== Xenopus laevis rpl5-a (Large ribosomal subunit protein uL18A) ==

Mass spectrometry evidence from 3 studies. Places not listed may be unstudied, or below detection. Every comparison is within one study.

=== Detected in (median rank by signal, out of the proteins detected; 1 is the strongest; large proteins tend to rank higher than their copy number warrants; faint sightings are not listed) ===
animal cap blastomeres — #300 of 740 (1 study)

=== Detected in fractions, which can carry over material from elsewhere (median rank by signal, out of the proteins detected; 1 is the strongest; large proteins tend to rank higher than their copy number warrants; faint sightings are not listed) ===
egg extract, sucrose gradient fraction — #320 of 2000 (1 study)

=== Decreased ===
UV-C irradiated DNA vs untreated DNA — sperm chromatin re-isolated from Xenopus laevis egg extract — 2.3× (n=4)